## Os04g0643300 protein (Os04g0643300), Oryza sativa [Q0J9M3]

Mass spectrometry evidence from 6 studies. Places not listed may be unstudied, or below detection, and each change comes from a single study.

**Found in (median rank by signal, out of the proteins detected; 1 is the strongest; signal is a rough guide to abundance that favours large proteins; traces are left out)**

seed — no. 1000 of 6000 (1 study)
seedling — no. 1700 of 4200 (1 study)
leaf — no. 2300 of 7700 (4 studies, 720 to 3300)
shoot (Oryza sativa with Rhizoctonia solani) — no. 1900 of 4300 (1 study)
shoot — no. 2000 of 4300 (1 study)